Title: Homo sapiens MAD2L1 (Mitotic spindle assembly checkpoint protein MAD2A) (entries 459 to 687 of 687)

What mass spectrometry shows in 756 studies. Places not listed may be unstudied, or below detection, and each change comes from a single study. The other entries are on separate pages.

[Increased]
22Rv1 prostate cancer cells vs benign RWPE-1 cells, both in MEM — human 22Rv1 prostate cancer cells vs human RWPE-1 benign prostate epithelial cells — 3.3-fold (n=3)
thalidomide-degrader-resistant vs parental — human A1847 ovarian cancer cells — 1.7-fold (n=4)
adrenocortical tumour vs normal adrenal tissue — adrenal gland tissue from children — 1.9-fold (n=32)
EBV infection (4 days) vs uninfected — primary B cells isolated from human peripheral blood and cultured — 3.5-fold (n=3)
EBV infection (7 days) vs uninfected — primary B cells isolated from human peripheral blood and cultured — 2.9-fold (n=3)
EBV infection (14 days) vs uninfected — primary B cells isolated from human peripheral blood and cultured — 2.7-fold (n=3)
EBV infection (28 days) vs uninfected — primary B cells isolated from human peripheral blood and cultured — 2.5-fold (n=3)
3D culture vs 2D culture — human C3A hepatocellular carcinoma cells — 1.9-fold (n=3)
colorectal cancer tumor vs adjacent normal tissue — colon tissue from colorectal cancer patients — 2.1-fold (n=45)
heat shock vs control — crude chromatin fraction of human HEK293 cells — 3.8-fold (n=3)
heat shock followed by recovery vs control — crude chromatin fraction of human HEK293 cells — 3.2-fold (n=3)
Httex1 72Q-GFP vs GFP alone — urea-soluble insoluble fraction of human HEK293 cells transfected with huntingtin exon 1 constructs — 3.3-fold (n=3)
E326K GCase overexpression vs empty vector — human Flp-In T-REx HEK293 cells inducibly expressing V5-FLAG-tagged GCase or empty vector — 1.6-fold (n=2)
L444P GCase overexpression vs empty vector — human Flp-In T-REx HEK293 cells inducibly expressing V5-FLAG-tagged GCase or empty vector — 1.7-fold (n=2)
MG132 vs DMSO in cysteine-free medium — human HEK293T cells — 2.3-fold (n=4)
MLN4924 vs DMSO in cysteine-free medium — human HEK293T cells — 1.7-fold (n=4)
15 h (M/early G1) vs 0 h after release from palbociclib arrest — human hTERT-RPE-1 cells synchronised with palbociclib — 1.4-fold (n=2)
iPSC 201B7 vs parental dermal fibroblasts — human induced pluripotent stem cells 201B7 vs human dermal fibroblasts HDF1388 in culture — 3.8-fold (n=3)
chronic BRAF-inhibitor resistant vs parental, both DMSO-treated — human K029A melanoma cells — 1.4-fold (n=3)
pitavastatin plus GGPP vs pitavastatin alone, in BRAF-inhibitor resistant cells — human K029A melanoma cells — 1.4-fold (n=3)
imatinib-resistant ImR vs parental K562, both drug-free — human K562 chronic myeloid leukemia cells and their imatinib-resistant derivative ImR — 1.8-fold (n=4)
LNCaP prostate cancer cells vs benign RWPE-1 cells, both in MEM — human LNCaP prostate cancer cells vs human RWPE-1 benign prostate epithelial cells — 3-fold (n=3)
lung tumor vs normal tumor-adjacent tissue — lung tissue of non-small cell lung cancer patients — 2.7-fold (n=25)
squamous cell carcinoma vs adenocarcinoma — early-stage non-small cell lung cancer tumours — 1.4-fold (n=32)
large cell carcinoma vs adenocarcinoma — early-stage non-small cell lung cancer tumours — 1.4-fold (n=22)
large cell neuroendocrine carcinoma vs adenocarcinoma — early-stage non-small cell lung cancer tumours — 1.7-fold (n=10)
Melbourne Medium vs conventional DMEM, both in 2D culture — human MDA-MB-231 breast cancer cells — 1.6-fold (n=4)
MDA-MB-231 triple-negative breast cancer cells vs non-tumorigenic MCF-10A cells — human MDA-MB-231 breast cancer cells vs human MCF-10A breast epithelial cells — 2.4-fold (n=9)
PC3 prostate cancer cells vs benign RWPE-1 cells, both in MEM — human PC3 prostate cancer cells vs human RWPE-1 benign prostate epithelial cells — 1.6-fold (n=3)
signet ring carcinoma cells vs non-cancerous epithelial cells — laser-microdissected cells from formalin-fixed prostate tissue of a patient with signet ring cell carcinoma — 4.4-fold (n=3)
48 h after enzymatic dissociation vs undissociated monolayer — human induced pluripotent stem cell-derived retinal pigment epithelium monolayers — 2.6-fold (n=3)
palbociclib alone (enlarged) vs palbociclib plus Torin1 for 6 days — human RPE1 cells arrested in G1 with palbociclib — 2.4-fold (n=3)
enlarged cells vs contact-inhibited cells, both in palbociclib for 6 days — human RPE1 cells arrested in G1 with palbociclib — 2.4-fold (n=3)
TNF plus cycloheximide (24 h) vs before treatment — culture supernatant of human THP-1 cells — 3.9-fold (n=4)
DYRK1A knockdown (doxycycline 72 h) vs same cells without doxycycline — human U251 glioblastoma cells carrying doxycycline-inducible shRNA — 1.5-fold (n=3)

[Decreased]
6 Gy irradiation (48 h) vs untreated, in PBRM1 knockout cells — human 1BR3-hTERT immortalized fibroblasts — 2.2-fold (n=2)
vemurafenib (24 h) vs untreated — human A375 melanoma cells — 2.2-fold (n=3)
gefitinib (48 h) vs untreated, both with control siRNA — human A431 epidermoid carcinoma cells — 1.4-fold (n=3)
PR8 wild-type influenza A virus infection vs mock — human A549 cells — 2.1-fold (n=6)
PR8 virus with NS1 F103/M106 infection vs mock — human A549 cells — 2.2-fold (n=6)
bleomycin (60 ug/mL, 72 h) vs DMSO control — human A549 lung adenocarcinoma cells — 3-fold (n=5)
dexamethasone (1 µM, 48 h) vs untreated — human A549 lung adenocarcinoma cells — quantified only in untreated (n=4)
cisplatin vs dimethylformamide vehicle — human A549 lung carcinoma cells — 1.5-fold (n=5)
tubercidin vs DMSO, SARS-CoV-2 infected — human A549-ACE2 cells — 1.5-fold (n=4)
doxycycline-induced EWSR1-FLI1 knockdown vs untreated — human A673 Ewing sarcoma cells with doxycycline-inducible EWSR1-FLI1 shRNA — 1.9-fold (n=3)
LPS (24 h) vs untreated — differentiated polarized monolayers of human ARPE-19 cells — 1.4-fold (n=3)
osteogenic induction for 14 days vs growth medium (day 0), control shRNA cells — human ASC/TERT1 adipose-derived mesenchymal stem cells carrying a control shRNA vector — 1.6-fold (n=3)
20 µM E2 vs untreated — human BT474 breast cancer cells — 2.1-fold (n=4)
day 70 vs day 0 of differentiation — human cerebral organoids derived from stem cells — 1.9-fold (n=4)
day 120 vs day 0 of differentiation — human cerebral organoids derived from stem cells — 2.3-fold (n=4)
doxycycline-induced EWSR1-FLI1 knockdown vs untreated — human CHLA-10 Ewing sarcoma cells with doxycycline-inducible EWSR1-FLI1 shRNA — 1.7-fold (n=3)
differentiated cells vs stem cells — differentiated epithelial cells of human colon organoids grown in vitro vs stem cells of human colon organoids grown in vitro — 1.6-fold (n=3)
neurons vs neural progenitor cells — cortical neurons differentiated from human induced pluripotent stem cells vs neural progenitor cells differentiated from human induced pluripotent stem cells — 4.5-fold (n=6)
cortical organoids (IDMA medium) vs undifferentiated iPSCs — 10-week cortical organoids differentiated from human induced pluripotent stem cells vs human induced pluripotent stem cells (UCLiOO017-A-1 line) — 4.1-fold (n=3)
cortical organoids (BrainPhys medium) vs undifferentiated iPSCs — 10-week cortical organoids differentiated from human induced pluripotent stem cells vs human induced pluripotent stem cells (UCLiOO017-A-1 line) — 16-fold (n=3)
FBL knockdown vs scrambled control, 96 h — cultured human cells — 1.5-fold (n=3)
STM METTL3 inhibitor vs DMSO — cultured human cells — 1.4-fold (n=4)
conversion into adipocyte-like cells vs non-converted fibroblasts — normal human dermal fibroblasts cultured in vitro — quantified only in Fibroblasts (n=6)
14 days of differentiation (PBS) vs undifferentiated — human neural stem cells differentiated in culture for 14 days vs human neural stem cells in culture — 1.8-fold (n=3)
30 days of differentiation vs undifferentiated stem cells — human neocortex-derived neuroepithelial stem cell cultures — 3.6-fold (n=3)
60 days of differentiation vs undifferentiated stem cells — human neocortex-derived neuroepithelial stem cell cultures — 4.7-fold (n=3)
90 days of differentiation vs undifferentiated stem cells — human neocortex-derived neuroepithelial stem cell cultures — 7.2-fold (n=3)
120 days of differentiation vs undifferentiated stem cells — human neocortex-derived neuroepithelial stem cell cultures — 4.8-fold (n=2)
embryoid body differentiation vs undifferentiated stem cells — embryoid bodies differentiated from human HS980 embryonic stem cells vs human HS980 embryonic stem cells — 1.5-fold (n=3)
doxycycline-induced EWSR1-FLI1 knockdown vs untreated — human EW-22 Ewing sarcoma cells with doxycycline-inducible EWSR1-FLI1 shRNA — 2.5-fold (n=3)
doxycycline-induced EWSR1-ERG knockdown vs untreated — human EW-3 Ewing sarcoma cells with doxycycline-inducible EWSR1-ERG shRNA — 2.1-fold (n=3)
HSV-1 infection 36 h vs 0 h — human gingival fibroblasts cultured in vitro — 1.6-fold (n=3)
HSV-1 infection 48 h vs 0 h — human gingival fibroblasts cultured in vitro — 2.6-fold (n=3)
HSV-1 infection 72 h vs 0 h — human gingival fibroblasts cultured in vitro — 2.2-fold (n=3)
YRDC knockdown vs control knockdown, both in high threonine medium — human GSC456 glioblastoma stem cells — 2.1-fold (n=4)
gefitinib-resistant HCC827/GR vs parental HCC827 — human HCC827 lung adenocarcinoma cells — 1.8-fold (n=3)
TGFB1 (10 ng/mL, 48 h) vs untreated — human HCCLM3 hepatocellular carcinoma cells — 1.8-fold (n=3)
MRPS27 knockout vs wild type — human HEK293 cells — 2.4-fold (n=4)
MRPS31 knockout vs wild type — human HEK293 cells — 3.7-fold (n=4)
venetoclax-azacitidine resistant subline vs parental — human HL-60 acute myeloid leukemia cells — 1.7-fold (n=4)
sodium butyrate (0.5 mM, 5 days) vs undifferentiated — human HL-60 clone 15 cells — 1.6-fold (n=4)
sodium butyrate plus IL-5 (5 days) vs undifferentiated — human HL-60 clone 15 cells — 1.7-fold (n=4)
CD44 siRNA knockdown vs control — human Hs578T breast cancer cells — 1.6-fold (n=3)
miR-940 overexpression vs control pre-miR transfection — human HT-1080 fibrosarcoma cells — 1.6-fold (n=4)
RSL3 vs vehicle (DMSO) — human HT-1080 fibrosarcoma cells — 1.3-fold (n=3)
PHD2 and GSTP1 double knockout vs control — human HT29 colorectal cancer cells — 2.5-fold (n=3)
ionizing radiation-induced senescence vs proliferating cells — human hTERT RPE-1 retinal pigment epithelial cells — 6-fold (n=4)
day 7 vs day 0 of differentiation — human imBMEP-A immortalized bone marrow erythroid progenitor cells — 8.4-fold (n=8)
replicative senescent vs proliferative — NP-40-insoluble fraction of human IMR90 lung fibroblasts — 1.6-fold (n=4)
replicative senescent vs proliferative, both ATP-supplemented — NP-40-insoluble fraction of human IMR90 lung fibroblasts — 1.8-fold (n=4)
replicative senescent vs proliferative — NP-40-soluble fraction of human IMR90 lung fibroblasts — 2.4-fold (n=4)
replicative senescent vs proliferative, both ATP-supplemented — NP-40-soluble fraction of human IMR90 lung fibroblasts — 2.2-fold (n=4)
replicative senescent vs proliferative — total lysate of human IMR90 lung fibroblasts — 2-fold (n=4)
Inflachromene (5 days) vs untreated — proliferative early-passage human IMR90 lung fibroblasts — 8.9-fold (n=3)
serum starvation (0.01% FBS, 1 day) vs complete medium — proliferative early-passage human IMR90 lung fibroblasts — 4.8-fold (n=3)
induced hepatocytes vs iPSCs, both control — induced hepatocytes differentiated from human iPSCs in culture vs human induced pluripotent stem cells — 2.7-fold (n=5)
Ngn2-induced neurons (18 days) vs hiPSCs — human hiPSC-derived Ngn2-induced neurons vs human hiPSCs — 3-fold (n=2)
day 4 vs day 0 of neuronal differentiation — H9 human embryonic stem cells differentiating into induced neurons by NGN2 induction — 1.4-fold (n=2)
day 8 vs day 0 of neuronal differentiation — H9 human embryonic stem cells differentiating into induced neurons by NGN2 induction — 1.5-fold (n=2)
day 12 vs day 0 of neuronal differentiation — H9 human embryonic stem cells differentiating into induced neurons by NGN2 induction — 1.7-fold (n=2)
9 days of differentiation vs undifferentiated iPSCs — human iPSC-derived NGN2-induced glial-free excitatory neurons (igNeurons) differentiated from iPSCs — quantified only in iPSC day 0 (n=3)
day 40 neurons vs undifferentiated iPSCs — human iPSC-derived NGN2-induced glial-free excitatory neurons (igNeurons) differentiated from iPSCs — quantified only in iPSC day 0 (n=3)
day 7 of neuronal induction vs undifferentiated iPSCs — human iPSC-derived cells carrying doxycycline-inducible NGN2, cultured feeder-free — 5.6-fold (n=3)
day 14 of neuronal induction vs undifferentiated iPSCs — human iPSC-derived cells carrying doxycycline-inducible NGN2, cultured feeder-free — 3.3-fold (n=3)
day 60 vs day 5 of maturation, wild type — human iPSC-derived cardiomyocytes — quantified only in WT day 5 (n=3)
iPSC-derived endothelial cells (day 21) vs undifferentiated iPSCs — human iPSC-derived endothelial cells vs human induced pluripotent stem cells — 5.9-fold (n=3)
day 17 of differentiation vs day 0 — human induced pluripotent stem cells differentiated into keratinocytes in culture — 1.9-fold (n=5)
day 7 of neuronal differentiation vs undifferentiated iPSCs — human KOLF2.1J iPSCs differentiated into neurons in culture — 6.1-fold (n=5)
day 10 of neuronal differentiation vs undifferentiated iPSCs — human KOLF2.1J iPSCs differentiated into neurons in culture — 9.1-fold (n=5)
day 14 of neuronal differentiation vs undifferentiated iPSCs — human KOLF2.1J iPSCs differentiated into neurons in culture — 15-fold (n=5)
day 21 of neuronal differentiation vs undifferentiated iPSCs — human KOLF2.1J iPSCs differentiated into neurons in culture — 12-fold (n=5)
day 28 of neuronal differentiation vs undifferentiated iPSCs — human KOLF2.1J iPSCs differentiated into neurons in culture — 16-fold (n=5)
day 5 vs day 3 of doxycycline-induced NGN3 differentiation — human NGN3-inducible iPSC-derived neurons (NGN3m line) differentiated in culture — quantified only in Day 3 (n=3)
day 4 of differentiation vs day 0 iPSCs — human Ff-I01 iPSCs differentiated into hepatocyte-like cells in 2D culture — 1.9-fold (n=2)
day 7 of differentiation vs day 0 iPSCs — human Ff-I01 iPSCs differentiated into hepatocyte-like cells in 2D culture — 1.8-fold (n=3)
day 9 of differentiation vs day 0 iPSCs — human Ff-I01 iPSCs differentiated into hepatocyte-like cells in 2D culture — 2.2-fold (n=3)
day 11 of differentiation vs day 0 iPSCs — human Ff-I01 iPSCs differentiated into hepatocyte-like cells in 2D culture — 2.8-fold (n=3); this study has 3 more such comparisons
basal-out suspension culture vs Matrigel culture, both in differentiation medium for 6 days — human jejunal enteroids derived from adult stem cells — 2.6-fold (n=4)
apical-out suspension culture vs Matrigel culture, both in differentiation medium for 6 days — human jejunal enteroids derived from adult stem cells — 51-fold (n=4)
pitavastatin (24 h) vs DMSO, in BRAF-inhibitor resistant cells — human K029A melanoma cells — 1.6-fold (n=3)
pitavastatin (24 h) vs DMSO, in LacZ-expressing cells — chronically BRAF-inhibitor adapted human K029A melanoma cells — 1.3-fold (n=3)
PMA vs untreated, in SNORD127-inactivated cells — human K562 cells with SNORD127 gene inactivated — 1.5-fold (n=3)
PMA vs untreated, in SNORD91A-inactivated cells — human K562 cells with SNORD91A gene inactivated — 2.2-fold (n=4)
MYLIP knockdown vs non-targeting control — lysosomes isolated by Lyso-IP from human K562 CRISPRi cells (total lysosomal extract) — 1.3-fold (n=3)
differentiation day 1 (24 h) vs proliferating myoblasts (day -1) — immortalized human KM155C25 skeletal muscle satellite cells — 1.5-fold (n=3)
differentiation day 2 (48 h) vs proliferating myoblasts (day -1) — immortalized human KM155C25 skeletal muscle satellite cells — 2-fold (n=3)
differentiation day 3 (72 h) vs proliferating myoblasts (day -1) — immortalized human KM155C25 skeletal muscle satellite cells — 2.1-fold (n=3)
differentiation day 4 (96 h) vs proliferating myoblasts (day -1) — immortalized human KM155C25 skeletal muscle satellite cells — 2.1-fold (n=3)
apalutamide-resistant vs parental — human LNCaP prostate cancer cells grown as 3D organoids in matrix — quantified only in Parental 3D (n=4)
10 nM R1881 vs ethanol vehicle — human LNCaP cells grown in charcoal-stripped serum medium — 6.1-fold (n=3)
compound T (48 h) vs DMSO — human LNCaP cells — 1.5-fold (n=3)
day 15 of differentiation vs day 0, wild type — human LUHMES cells differentiated towards neurons in culture — 5.3-fold (n=3)
TGF-β1 (10 days) vs untreated — human MCF10A cells — 1.5-fold (n=2)
palbociclib (7 days) vs DMSO, in serum-containing medium — human MDA-MB-231 breast cancer cells — 2.1-fold (n=2)
palbociclib (7 days) vs DMSO, serum-free medium for the last 24 h — human MDA-MB-231 breast cancer cells — 1.9-fold (n=3)
palbociclib (7 days) vs DMSO — serum-free culture medium of human MDA-MB-231 breast cancer cells — 1.4-fold (n=3)
radioresistant vs parental (radiosensitive) — human MDA-MB-231 triple-negative breast cancer cells — 1.7-fold (n=3)
doxycycline-induced CTTN knockdown vs uninduced — Mel-167 circulating melanoma tumor cell line with doxycycline-inducible CTTN shRNA — 1.6-fold (n=3)
doxycycline-induced EWSR1-FLI1 knockdown vs untreated — human MHH-ES-1 Ewing sarcoma cells with doxycycline-inducible EWSR1-FLI1 shRNA — 3.6-fold (n=3)
palbociclib (24 h) vs DMSO — human MM.1S multiple myeloma cells — 1.3-fold (n=2)
YKL-06-102 (24 h) vs DMSO — human MM.1S multiple myeloma cells — 1.3-fold (n=2)
PMA (96 h) vs untreated — human MO3.13 oligodendroglial cell line — 1.7-fold (n=3)
PMA vs untreated — human MO3.13 oligodendroglial cell line — 2-fold (n=3)
100 nM crenolanib vs DMSO control — human MOLM-14 acute myeloid leukemia cells — 1.3-fold (n=3)
crenolanib plus HPI-1 combination vs DMSO control — human MOLM-14 acute myeloid leukemia cells — 1.6-fold (n=3)
100 nM crenolanib vs DMSO control — extracellular vesicles secreted by human MOLM-14 acute myeloid leukemia cells — 1.6-fold (n=3)
10 nM crenolanib plus 50 nM HPI-1 vs DMSO control — extracellular vesicles secreted by human MOLM-14 acute myeloid leukemia cells — 1.5-fold (n=3)
day 10 vs day 1 of differentiation, without IGF1 — primary human myotubes differentiated in culture from skeletal muscle myoblasts in serum-free medium — 3.4-fold (n=4)
day 10 vs day 1 of differentiation, with IGF1 — primary human myotubes differentiated in culture from skeletal muscle myoblasts in serum-free medium — 2.8-fold (n=4)
ALKAL2 with lorlatinib vs ALKAL2 alone, 24 h — human NB1 neuroblastoma cells — 1.4-fold (n=2)
IFN-γ (48 h) vs no IFN-γ, both with PTP4A1 siRNA — human NCI-H1944 lung adenocarcinoma cells — 1.4-fold (n=3)
doxycycline-induced CDS2 knockout vs DMSO vehicle — human OMM2.5 uveal melanoma cells expressing Cas9 with a doxycycline-inducible CDS2 sgRNA — 1.7-fold (n=3)
RMC-7977 (168 h) vs DMSO — human PANC-1 pancreatic cancer cells — 1.8-fold (n=3)
sotorasib (3 days) vs DMSO — human pancreatic ductal adenocarcinoma cells — 1.7-fold (n=3)
sotorasib (5 days) vs DMSO — human pancreatic ductal adenocarcinoma cells — 3-fold (n=3)
day 59 duct-like organoids vs day 13 pancreatic progenitors — pancreatic cells differentiated in vitro from human embryonic stem cell line HUES8 — 2-fold (n=3)
5 uM brequinar (24 h) vs DMSO — human PaTu-8902 pancreatic cancer cells — 1.3-fold (n=3)
500 nM brequinar (7 days) vs DMSO — human PaTu-8902 pancreatic cancer cells — 1.6-fold (n=3)
5 uM brequinar (7 days) vs DMSO — human PaTu-8902 pancreatic cancer cells — 1.7-fold (n=3)
compound T (48 h) vs DMSO — human PC3 cells — 2.2-fold (n=3)
β-boswellic acid (50 µM, 48 h) vs untreated — human PC-3 prostate cancer cells — 2.8-fold (n=3)
doxycycline-induced EWSR1-FLI1 knockdown vs untreated — human RD-ES Ewing sarcoma cells with doxycycline-inducible EWSR1-FLI1 shRNA — 1.9-fold (n=3)
day 3 vs day 0 of neuronal induction, 2D culture — human ReNcell neural stem cells differentiated into neurons — 4.1-fold (n=2)
day 8 vs day 0 of neuronal induction, 2D culture — human ReNcell neural stem cells differentiated into neurons — 5.5-fold (n=2)
day 18 vs day 0 of neuronal induction, 2D culture — human ReNcell neural stem cells differentiated into neurons — 3.7-fold (n=2)
day 18 vs day 0 of neuronal induction, 3D culture — human ReNcell neural stem cells differentiated into neurons — 1.5-fold (n=2)
10 µM TBBPS vs DMSO (8 days) — in vitro differentiated human SGBS adipocytes — 1.7-fold (n=4)
retinoic acid (7 days) vs vehicle — human SH-SY5Y neuroblastoma cells — 1.8-fold (n=3)
differentiated vs undifferentiated, wild type — human SH-SY5Y neuroblastoma cells — 1.8-fold (n=3)
FT671 vs DMSO, undifferentiated — human SH-SY5Y neuroblastoma cells — 1.8-fold (n=3)
retinoic acid in 10% FBS for 6 days vs undifferentiated — human SH-SY5Y neuroblastoma cells — 1.7-fold (n=3)
retinoic acid then retinoic acid plus TPA in 10% FBS for 6 days vs undifferentiated — human SH-SY5Y neuroblastoma cells — 2.6-fold (n=3)
retinoic acid in 3% FBS for 6 days vs undifferentiated — human SH-SY5Y neuroblastoma cells — 1.5-fold (n=3)
retinoic acid then retinoic acid plus TPA in 3% FBS for 6 days vs undifferentiated — human SH-SY5Y neuroblastoma cells — 1.8-fold (n=3)
differentiation for 10 days vs undifferentiated, wild type — human SH-SY5Y neuroblastoma cells — 5-fold (n=3)
doxycycline-induced EWSR1-FLI1 knockdown vs untreated — human SK-ES-1 Ewing sarcoma cells with doxycycline-inducible EWSR1-FLI1 shRNA — 1.6-fold (n=3)
SW620 vs SW480 cells — human SW620 colorectal adenocarcinoma cells vs human SW480 colorectal adenocarcinoma cells — 1.7-fold (n=3)
Pladienolide B (1.5 nM, 48 h) vs untreated — human SW620 colorectal adenocarcinoma cells — 1.6-fold (n=3)
day 60 vs day 40 — intact dorsal forebrain-enriched telencephalic organoids grown from human H9 embryonic stem cells — 1.4-fold (n=3)
day 90 vs day 60 — intact dorsal forebrain-enriched telencephalic organoids grown from human H9 embryonic stem cells — 1.4-fold (n=3)
PMA-differentiated M0 macrophages vs undifferentiated THP-1 monocytes — PMA-differentiated human THP-1 macrophages vs human THP-1 cells — 4.8-fold (n=3)
temozolomide for 6 days vs untreated — human U251 glioblastoma cells under continuous temozolomide treatment — 1.8-fold (n=5)
Nutlin-3a (24 h) vs DMSO, in parental cells — human U2OS osteosarcoma cells — 1.5-fold (n=10)
Nutlin-3a (24 h) vs DMSO, in RFX7 knock-out cells — human U2OS osteosarcoma cells — 1.9-fold (n=10)
1 mM glyoxal (48 h) vs untreated — primary human umbilical vein endothelial cells (HUVEC) — 1.8-fold (n=4)
TBXT-inhibiting DARPin D4 vs control DARPin E3_5, both with non-targeting sgRNA — human UM-Chor1 chordoma cells expressing Cas9 — 2.4-fold (n=3)
TBXT-inhibiting DARPin D4 vs control DARPin E3_5, both with IGFBP3 knockout — human UM-Chor1 chordoma cells expressing Cas9 — 2.7-fold (n=3)
aging vs control — human WI-38 fibroblast cells — 4-fold

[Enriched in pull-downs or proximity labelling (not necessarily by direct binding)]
CD58 IP vs IgG control IP — immunoprecipitates from human A375 melanoma cells — quantified only in CD58 IP (n=3)
wild-type Sec61b pull-down vs control pull-down — Sec61b pull-downs from human HEK293 cells — 4-fold (n=2)
wild-type Sec61b pull-down with ER stress-inducing drug vs control pull-down — Sec61b pull-downs from human HEK293 cells — 4.3-fold (n=2)
PP1alpha pull-down vs GFP alone — Strep-Tactin pull-downs from human HEK293 Flp-In T-REx cells stably expressing Strep-HA tagged bait proteins — 2.2-fold (n=3)
GFP-METTL9 pull-down vs GFP alone — GFP-Trap pull-downs from human HEK-293 T-REx Flp-In cells — quantified only in GFP-METTL9 (n=3)
wild-type GCase pull-down vs empty vector control — anti-FLAG pull-downs from human Flp-In T-REx HEK293 cells inducibly expressing V5-FLAG-tagged GCase or empty vector — 16-fold (n=2)
E326K GCase pull-down vs empty vector control — anti-FLAG pull-downs from human Flp-In T-REx HEK293 cells inducibly expressing V5-FLAG-tagged GCase or empty vector — 17-fold (n=2)
L444P GCase pull-down vs empty vector control — anti-FLAG pull-downs from human Flp-In T-REx HEK293 cells inducibly expressing V5-FLAG-tagged GCase or empty vector — 15-fold (n=2)
FAME immunoprecipitation vs negative control immunoprecipitation — immunoprecipitates from human HEK293 cells expressing mouse FAME — 2.8-fold (n=6)
RAB5C-SAMM50 split-TurboID vs SAMM50 C-terminal half alone, steady state — streptavidin pull-downs of biotinylated proteins from human HEK293 cells expressing split-TurboID constructs — quantified only in RAB5C-SAMM50 split (n=3)
TurboID-NUDT5 vs TurboID-GFP — streptavidin pull-downs from human HEK293 Flp-In cells expressing doxycycline-induced TurboID-NUDT5, grown with adenosine and biotin vs streptavidin pull-downs from human HEK293 Flp-In cells expressing doxycycline-induced TurboID-GFP, grown with adenosine and biotin — 2.1-fold (n=3)
EGFP-RBM10 pull-down vs EGFP alone, both untreated — anti-GFP pull-downs from human HEK293T cells expressing EGFP-RBM10 vs anti-GFP pull-downs from human HEK293T cells expressing EGFP — 3.2-fold (n=3)
NUDT5-FLAG pull-down vs GFP-3xFLAG alone — anti-FLAG pull-downs from human HEK293T cells — 18-fold (n=2)
Flag-p62 pull-down vs empty vector pull-down — anti-Flag pull-downs from human HEK293T cells — 5.4-fold (n=3)
AKAP2 pull-down vs empty vector pull-down — Strep-Tactin pull-downs from human HEK293T cells — 5.9-fold (n=3)
TOMM22-FLAG pull-down vs empty vector pull-down — anti-FLAG pull-downs from mitochondria of human HEK293T cells — 5.1-fold (n=4)
NUDT5-3xFlag pull-down vs untagged control pull-down — anti-FLAG pull-downs from human HEK293T cells — 40-fold (n=3, technical repeats)
NUDT5 Y74F-3xFlag pull-down vs untagged control pull-down — anti-FLAG pull-downs from human HEK293T cells — 34-fold (n=3, technical repeats)
StcE E447D pull-down vs unenriched lysate — StcE E447D mucin pull-downs from human K562 leukemia cell lysate vs human K562 leukemia cell lysate — 36-fold (n=3)
NS4B BioID vs negative control — BioID proximity-labelled proteins from human T-REx HEK293 cells — 7.1-fold (n=4)

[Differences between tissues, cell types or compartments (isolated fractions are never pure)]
nucleus vs cytosol, resting cells — Homo sapiens CD4+ T cells — 4.3-fold higher (n=3)
embryonic stem cells vs foreskin fibroblasts — Homo sapiens — quantified only in hESCs (n=3)
fibroblasts vs iPSCs — Homo sapiens — 1.8-fold lower (n=3)
foreskin fibroblasts vs H9 embryonic stem cells — Homo sapiens — 2.2-fold lower (n=3)
foreskin fibroblasts vs HS980 embryonic stem cells — Homo sapiens — 2-fold lower (n=3)
nuclear vs cytoplasmic fraction, mock-infected — Homo sapiens foreskin fibroblasts — 3.7-fold higher (n=3)
nuclear fraction vs cytoplasmic fraction — Homo sapiens HEK293F cells — 1.6-fold lower (n=4)
microsomes vs cell lysate — human HEK293T cells expressing cleavable epitope-tagged REEP5 — 1.4-fold lower (n=3)
microsomes vs cell lysate — human HEK293T cells expressing cleavable epitope-tagged SEC61b — 1.4-fold lower (n=3)
HepG2 cells vs PH5CH hepatocytes — Homo sapiens — 2.7-fold lower (n=3)
HLE cells vs PH5CH hepatocytes — Homo sapiens — 1.9-fold lower (n=3)
HT-29 cells vs iPSCs — Homo sapiens — 1.4-fold lower (n=3)
HUVECs vs iPSCs — Homo sapiens — 6.9-fold lower (n=3)
KURAMOCHI vs NIHOVCAR3 cells — Homo sapiens — 1.8-fold lower (n=6)
KURAMOCHI vs CAOV3 cells — Homo sapiens — 1.8-fold higher (n=6)
MoVes vs small EVs — extracellular vesicles from human MDA-MB-231 breast cancer cells — 3-fold higher (n=3)
nucleus vs whole cell input — human neural stem cells — 1.9-fold lower (n=4)
nucleus vs cytosol — human neural stem cells — 2-fold lower (n=4)
hSYN1::dTomato+ neurons vs SOX2::EGFP+ progenitors at day 40 — Homo sapiens — 3.3-fold lower (n=3)
hSYN1::dTomato+ neurons vs SOX2::EGFP+ progenitors at day 60 — Homo sapiens — 2.7-fold lower (n=3)
hSYN1::dTomato+ neurons vs SOX2::EGFP+ progenitors at day 90 — Homo sapiens — 2.6-fold lower (n=3)
hSYN1::dTomato+ neurons vs SOX2::EGFP+ progenitors at day 120 — Homo sapiens — 2.8-fold lower (n=3)
PC3 vs 22RV1 cells, both vehicle controls in full medium — Homo sapiens — 1.8-fold higher (n=2)
RKO cells vs iPSCs — Homo sapiens — 2-fold higher (n=3)

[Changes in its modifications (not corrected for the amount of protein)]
S195 phosphorylation (Q13257): 30 min anti-IgM stimulation vs unstimulated, both with DMSO solvent — human BL-2 Burkitt lymphoma cells — 1.5-fold higher (n=2)
S195 phosphorylation (Q13257): 10% serum (10 min) vs untreated — human ML-1 cells — 8.4-fold higher (n=4)